DLGAP4, DLG associated protein 4 in Bos taurus

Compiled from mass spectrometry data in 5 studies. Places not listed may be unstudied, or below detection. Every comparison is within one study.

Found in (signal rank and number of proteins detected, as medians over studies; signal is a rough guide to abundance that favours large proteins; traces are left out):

  testis — rank 1300 of 4400 (1 study)
  MDBK cells — rank 1800 of 3100 (1 study)
  submandibular gland — rank 1800 of 3100 (1 study)
  granulosa cells — rank 2100 of 4100 (1 study)
  MDBK cells (Bos taurus with Caprine alphaherpesvirus 1) — rank 1900 of 3100 (1 study)
  arcuate nucleus — rank 2900 of 4300 (1 study)